echA6, Probable enoyl-CoA hydratase EchA6 in Mycobacterium tuberculosis

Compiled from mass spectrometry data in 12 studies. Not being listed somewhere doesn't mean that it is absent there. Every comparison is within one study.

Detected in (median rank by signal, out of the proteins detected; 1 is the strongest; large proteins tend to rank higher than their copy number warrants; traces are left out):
* cultured cells	no. 200 of 2000 (11 studies, middle half 140 to 300)

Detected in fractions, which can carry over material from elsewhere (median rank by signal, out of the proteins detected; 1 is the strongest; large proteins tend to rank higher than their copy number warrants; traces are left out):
* cultured cells, culture medium	no. 180 of 780 (1 study)

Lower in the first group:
* acid stress pH 4.5 vs pH 6.5 [culture filtrate of Mycobacterium tuberculosis clinical isolate S169 cultures]: 14-fold (n=3)